**RHTO_04540 – Saccharopine dehydrogenase (NADP+, L-glutamate forming), Rhodotorula toruloides**

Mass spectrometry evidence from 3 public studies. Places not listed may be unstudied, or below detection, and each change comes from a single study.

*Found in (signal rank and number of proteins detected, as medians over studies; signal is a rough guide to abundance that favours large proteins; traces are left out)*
cultured cells	rank 150 of 2800 (3 studies, 84 to 190)

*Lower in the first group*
120 h stationary phase vs 48 h exponential phase [Rhodotorula toruloides cells grown on xylose in batch bioreactors]: 1.8-fold (n=3)
168 h late stationary phase vs 48 h exponential phase [Rhodotorula toruloides cells grown on xylose in batch bioreactors]: 2-fold (n=3)